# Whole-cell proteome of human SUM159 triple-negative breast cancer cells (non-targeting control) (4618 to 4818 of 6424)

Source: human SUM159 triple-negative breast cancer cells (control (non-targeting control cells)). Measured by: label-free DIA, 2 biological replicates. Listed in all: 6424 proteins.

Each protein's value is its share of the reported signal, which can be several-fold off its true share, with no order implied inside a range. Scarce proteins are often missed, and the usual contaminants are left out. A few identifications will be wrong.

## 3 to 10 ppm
Phosphatidylserine lipase ABHD16A (ABHD16A)
Ankyrin repeat and BTB/POZ domain-containing protein 2 (ABTB2)
Acyl-coenzyme A thioesterase 1 (ACOT1)
Ankyrin repeat domain-containing protein 11 (ANKRD11)
Ankyrin repeat domain-containing protein 13D (ANKRD13D)
Rho GTPase-activating protein 10 (ARHGAP10)
Ankyrin repeat and SOCS box protein 1 (ASB1)
Autophagy-related protein 13 (ATG13)
Polyamine-transporting ATPase 13A3 (ATP13A3)
Sodium/potassium-transporting ATPase subunit beta-1 (ATP1B1)
ATP synthase mitochondrial F1 complex assembly factor 1 (ATPAF1)
Ataxin-1-like (ATXN1L)
Beta-1,4-galactosyltransferase 7 (B4GALT7)
BCAS3 microtubule associated cell migration factor (BCAS3)
B-cell lymphoma 6 protein (BCL6)
UPF0488 protein C8orf33 (C8orf33)
Calcium-binding and coiled-coil domain-containing protein 1 (CALCOCO1)
Calcium/calmodulin-dependent protein kinase kinase 1 (CAMKK1)
Caspase recruitment domain-containing protein 19 (CARD19)
Peripheral plasma membrane protein CASK (CASK)
Chromobox protein homolog 8 (CBX8)
Coiled-coil domain-containing protein 9 (CCDC9)
CCN family member 1 (CCN1)
Cyclin-L1 (CCNL1)
CDK5 regulatory subunit-associated protein 2 (CDK5RAP2)
Cyclin-dependent kinase 6 (CDK6)
Centromere protein I (CENPI)
Centrosome-associated protein CEP250 (CEP250)
Centrosomal protein 43 (CEP43)
CBY1-interacting BAR domain-containing protein 1 (CIBAR1)
Clusterin (CLU)
COP9 signalosome complex subunit 8 (COPS8)
2-methoxy-6-polyprenyl-1,4-benzoquinol methylase, mitochondrial (COQ5)
Carnitine O-palmitoyltransferase 1, liver isoform (CPT1A)
Cysteine-rich motor neuron 1 protein (CRIM1)
Lanosterol 14-alpha demethylase (CYP51A1)
C-myc promoter-binding protein (DENND4A)
Diacylglycerol kinase eta (DGKH)
Putative pre-mRNA-splicing factor ATP-dependent RNA helicase DHX32 (DHX32)
DnaJ homolog subfamily C member 21 (DNAJC21)
Histone-lysine N-methyltransferase, H3 lysine-79 specific (DOT1L)
Segment polarity protein dishevelled homolog DVL-2 (DVL2)
Probable RNA-binding protein EIF1AD (EIF1AD)
Elongator complex protein 4 (ELP4)
ER membrane protein complex subunit 8 (EMC8)
Protein C-ets-2 (ETS2)
Protein FAM83B (FAM83B)
Fanconi anemia group B protein (FANCB)
FAST kinase domain-containing protein 5, mitochondrial (FASTKD5)
F-box/LRR-repeat protein 15 (FBXL15)
Tyrosine-protein kinase Fer (FER)
Fidgetin-like protein 1 (FIGNL1)
Ribitol 5-phosphate transferase FKRP (FKRP)
FERM domain-containing protein 4A (FRMD4A)
Follistatin-related protein 1 (FSTL1)
Glutamyl-tRNA(Gln) amidotransferase subunit C, mitochondrial (GATC)
Glucose-fructose oxidoreductase domain-containing protein 2 (GFOD2)
Golgi SNAP receptor complex member 2 (GOSR2)
G patch domain-containing protein 4 (GPATCH4)
G-protein-signaling modulator 1 (GPSM1)
HAUS augmin-like complex subunit 2 (HAUS2)
HEAT repeat-containing protein 5B (HEATR5B)
Checkpoint protein HUS1 (HUS1)
Intraflagellar transport protein 140 homolog (IFT140)
INO80 complex subunit C (INO80C)
Integrator complex subunit 12 (INTS12)
T-cell immunomodulatory protein (ITFG1)
Inositol 1,4,5-trisphosphate-gated calcium channel ITPR1 (ITPR1)
Cysteine-rich protein 2-binding protein (KAT14)
Histone acetyltransferase KAT6A (KAT6A)
Kelch repeat and BTB domain-containing protein 4 (KBTBD4)
Protein KHNYN (KHNYN)
Kinesin-associated protein 3 (KIFAP3)
Kelch-like protein 29 (KLHL29)
Histone-lysine N-methyltransferase 2C (KMT2C)
Histone-lysine N-methyltransferase 2D (KMT2D)
Kynurenine--oxoglutarate transaminase 1 (KYAT1)
Lethal(3)malignant brain tumor-like protein 3 (L3MBTL3)
Lipase maturation factor 2 (LMF2)
Low-density lipoprotein receptor-related protein 8 (LRP8)
Mannosyl-oligosaccharide 1,2-alpha-mannosidase IB (MAN1A2)
Mitogen-activated protein kinase 3 (MAPK3)
Nucleotidyltransferase MB21D2 (MB21D2)
Malignant T-cell-amplified sequence 1 (MCTS1)
Maternal embryonic leucine zipper kinase (MELK)
Protein-L-histidine N-pros-methyltransferase (METTL9)
E3 ubiquitin-protein ligase MIB1 (MIB1)
MICOS complex subunit MIC13 (MICOS13)
Neprilysin (MME)
Max-binding protein MNT (MNT)
Mortality factor 4-like protein 1 (MORF4L1)
C-type mannose receptor 2 (MRC2)
Large ribosomal subunit protein uL2m (MRPL2)
Myocardin-related transcription factor B (MRTFB)
ATP synthase F(0) complex subunit 8 (MT-ATP8)
Microtubule cross-linking factor 1 (MTCL1)
Myotubularin (MTM1)
Myotubularin-related protein 10 (MTMR10)
Protein MTSS 2 (MTSS2)
Unconventional myosin-XIX (MYO19)
Nuclear receptor coactivator 2 (NCOA2)
Nuclear factor 1 A-type (NFIA)
NF-kappa-B inhibitor epsilon (NFKBIE)
Cysteine desulfurase (NFS1)
NF-X1-type zinc finger protein NFXL1 (NFXL1)
Nurim (NRM)
N-terminal Xaa-Pro-Lys N-methyltransferase 1 (NTMT1)
Oxysterol-binding protein-related protein 10 (OSBPL10)
PAN2-PAN3 deadenylation complex subunit PAN3 (PAN3)
Poly(A) polymerase gamma (PAPOLG)
Programmed cell death protein 7 (PDCD7)
Peroxisomal membrane protein PEX14 (PEX14)
1-phosphatidylinositol 3-phosphate 5-kinase (PIKFYVE)
Type 2 phosphatidylinositol 4,5-bisphosphate 4-phosphatase (PIP4P2)
Phosphatidylinositol 4-phosphate 5-kinase type-1 gamma (PIP5K1C)
Plexin-A1 (PLXNA1)
Phosphomannomutase 1 (PMM1)
Centrosomal protein POC5 (POC5)
Pogo transposable element with KRAB domain (POGK)
Nuclear envelope pore membrane protein POM 121C (POM121C)
Protein O-linked-mannose beta-1,2-N-acetylglucosaminyltransferase 1 (POMGNT1)
Protein O-linked-mannose beta-1,4-N-acetylglucosaminyltransferase 2 (POMGNT2)
Protection of telomeres protein 1 (POT1)
Protein phosphatase 1B (PPM1B)
Protein phosphatase 1 regulatory subunit 12C (PPP1R12C)
Serine/threonine-protein phosphatase 2B catalytic subunit gamma isoform (PPP3CC)
Peroxisome proliferator-activated receptor gamma coactivator-related protein 1 (PPRC1)
Prolyl endopeptidase-like (PREPL)
Exopolyphosphatase PRUNE1 (PRUNE1)
Proline/serine-rich coiled-coil protein 1 (PSRC1)
Glutamyl-tRNA(Gln) amidotransferase subunit A, mitochondrial (QRSL1)
R3H domain-containing protein 1 (R3HDM1)
Helicase ARIP4 (RAD54L2)
RNA binding motif protein, X-linked-like-1 (RBMXL1)
DNA-binding protein REPIN1 (REPIN1)
E3 ubiquitin-protein ligase RLIM (RLIM)
E3 ubiquitin-protein ligase RNF14 (RNF14)
E3 ubiquitin-protein ligase RNF220 (RNF220)
Retinitis pigmentosa 9 protein (RP9)
Ribosome production factor 1 (RPF1)
Reticulon-3 (RTN3)
AP-4 complex accessory subunit RUSC2 (RUSC2)
SAC3 domain-containing protein 1 (SAC3D1)
Protein Smaug homolog 2 (SAMD4B)
DNA-binding protein SATB2 (SATB2)
Secretory carrier-associated membrane protein 2 (SCAMP2)
Secernin-2 (SCRN2)
SEC14-like protein 2 (SEC14L2)
Histone-lysine N-methyltransferase SETD2 (SETD2)
Histone-lysine N-methyltransferase SETDB1 (SETDB1)
E3 ubiquitin-protein ligase SHPRH (SHPRH)
Sialate O-acetylesterase (SIAE)
Equilibrative nucleoside transporter 1 (SLC29A1)
Zinc transporter ZIP6 (SLC39A6)
Anion exchange protein 2 (SLC4A2)
Sodium-dependent multivitamin transporter (SLC5A6)
Probable RNA polymerase II nuclear localization protein SLC7A6OS (SLC7A6OS)
Spermine synthase (SMS)
Sorting nexin-12 (SNX12)
Sorting nexin-33 (SNX33)
Transcription factor Sp1 (SP1)
Sperm-associated antigen 5 (SPAG5)
StAR-related lipid transfer protein 7, mitochondrial (STARD7)
TGF-beta-activated kinase 1 and MAP3K7-binding protein 2 (TAB2)
Transcription initiation factor TFIID subunit 12 (TAF12)
Serine/threonine-protein kinase TAO2 (TAOK2)
Threonine--tRNA ligase 2, cytoplasmic (TARS3)
Tax1-binding protein 1 (TAX1BP1)
Very-long-chain enoyl-CoA reductase (TECR)
Tubulin epsilon and delta complex protein 1 (TEDC1)
Homeobox protein TGIF1 (TGIF1)
Probable tRNA(His) guanylyltransferase (THG1L)
Transmembrane protein 237 (TMEM237)
Mechanosensitive cation channel TMEM63A (TMEM63A)
EKC/KEOPS complex subunit TP53RK (TP53RK)
Taperin (TPRN)
Trafficking protein particle complex subunit 2-like protein (TRAPPC2L)
Trafficking protein particle complex subunit 8 (TRAPPC8)
E3 ubiquitin-protein ligase TRIM32 (TRIM32)
E3 ubiquitin-protein ligase TRIM38 (TRIM38)
E3 ubiquitin-protein ligase TRIM7 (TRIM7)
tRNA:m(4)X modification enzyme TRM13 homolog (TRMT13)
Testis-specific Y-encoded-like protein 1 (TSPYL1)
Peroxisomal leader peptide-processing protease (TYSND1)
Ubiquitin carboxyl-terminal hydrolase 25 (USP25)
Ubiquitin carboxyl-terminal hydrolase 40 (USP40)
UV-stimulated scaffold protein A (UVSSA)
Vacuolar protein sorting-associated protein 28 homolog (VPS28)
Syndetin (VPS50)
WD repeat-containing protein WRAP73 (WRAP73)
Xyloside xylosyltransferase 1 (XXYLT1)
Xylulose kinase (XYLB)
YEATS domain-containing protein 4 (YEATS4)
Probable splicing factor YJU2B (YJU2B)
YTH domain-containing family protein 1 (YTHDF1)
Zinc finger C3HC-type protein 1 (ZC3HC1)
Zinc fingers and homeoboxes protein 1 (ZHX1)
CAAX prenyl protease 1 homolog (ZMPSTE24)
Zinc finger protein 131 (ZNF131)
Zinc finger protein 142 (ZNF142)
Zinc finger protein 618 (ZNF618)